== EFB1, Translation elongation factor 1 subunit beta, Candida albicans ==

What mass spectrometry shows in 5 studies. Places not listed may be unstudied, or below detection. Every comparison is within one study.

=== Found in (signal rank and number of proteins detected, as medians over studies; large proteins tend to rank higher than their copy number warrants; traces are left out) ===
* cultured cells: rank 140 of 3600 (3 studies, 14 to 250)
* bone marrow-derived macrophages (Mus musculus with Candida albicans): rank 260 of 9300 (1 study)

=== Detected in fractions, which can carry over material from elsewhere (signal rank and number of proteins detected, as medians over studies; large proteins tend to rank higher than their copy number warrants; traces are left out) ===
* cultured cells, mitochondria: rank 540 of 2000 (1 study)

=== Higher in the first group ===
* Spider medium vs YNB minimal medium, in Candida albicans SC5314 cells: 1.5x (n=4)